# PC 43:2

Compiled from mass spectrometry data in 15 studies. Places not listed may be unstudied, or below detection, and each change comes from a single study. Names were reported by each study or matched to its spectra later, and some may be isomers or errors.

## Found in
sciatic nerve (Mus musculus)	3 studies
medulla (Mus musculus)	2 studies
midbrain (Mus musculus)	2 studies
pons (Mus musculus)	2 studies
thalamus (Mus musculus)	2 studies
skeletal muscle (Danio rerio)	1 study
Huh7 cells (Homo sapiens)	1 study
22Rv1 cells (Homo sapiens)	1 study
blood plasma (Homo sapiens)	1 study
A375 cells (Homo sapiens)	1 study
MIA PaCa-2 cells (Homo sapiens)	1 study
frontal cortex (Homo sapiens)	1 study
brown adipose tissue (Mus musculus)	1 study
ear skin (Mus musculus)	1 study
blood plasma (Mus musculus)	1 study
kidney (Mus musculus)	1 study
retina (Mus musculus)	1 study
dorsal root ganglion (Mus musculus)	1 study
cerebral cortex (Mus musculus)	1 study
cerebellum (Mus musculus)	1 study
hippocampus (Mus musculus)	1 study
hypothalamus (Mus musculus)	1 study
olfactory bulb (Mus musculus)	1 study
basal ganglia (Mus musculus)	1 study
brain (Mus musculus)	1 study
hippocampus (Rattus norvegicus)	1 study

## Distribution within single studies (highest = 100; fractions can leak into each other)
Mus musculus: medulla 100, pons 85, thalamus 47, cerebellum 35, down to hippocampus 4

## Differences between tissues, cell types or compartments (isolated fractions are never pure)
brain regions of 92-week-old wild-type C57BL/6N mice | cerebellum vs cerebral cortex | 4× higher (n=16)